Macaca fascicularis SNX12 (Sorting nexin 12) [A0A2K5U5T1]

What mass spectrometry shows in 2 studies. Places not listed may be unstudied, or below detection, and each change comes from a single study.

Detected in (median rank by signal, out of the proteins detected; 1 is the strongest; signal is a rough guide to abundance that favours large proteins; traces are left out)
cerebral cortex; rank 1700 of 5300 (1 study)
spinal cord; rank 1900 of 5200 (1 study)

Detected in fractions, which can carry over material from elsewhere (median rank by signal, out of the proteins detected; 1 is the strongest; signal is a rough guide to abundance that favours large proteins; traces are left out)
cerebral cortex, synaptosomes; rank 810 of 7900 (1 study)